== Caenorhabditis elegans nuaf-1 Probable complex I intermediate-associated protein 30, mitochondrial ==

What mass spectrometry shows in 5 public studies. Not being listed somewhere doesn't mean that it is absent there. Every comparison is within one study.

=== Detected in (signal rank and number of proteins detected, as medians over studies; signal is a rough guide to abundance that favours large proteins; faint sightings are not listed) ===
  young adult | rank 3000 of 5400 (1 study)
  whole body | rank 3200 of 5300 (2 studies, 2700 to 3700)
  L4 larva | rank 3500 of 6000 (1 study)
  whole animal | rank 4000 of 6000 (1 study)

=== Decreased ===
  day 6 vs day 0, wild type — insoluble protein aggregates from Caenorhabditis elegans — quantified only in wt D0 (n=3)